== Cullin 3 (cul3), Danio rerio ==

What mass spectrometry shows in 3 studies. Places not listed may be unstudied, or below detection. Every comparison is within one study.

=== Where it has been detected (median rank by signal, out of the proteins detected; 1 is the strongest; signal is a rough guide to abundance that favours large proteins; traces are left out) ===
* larva | #1500 of 6000 (1 study)
* embryo | #2500 of 7700 (1 study)
* liver | #3100 of 5200 (1 study)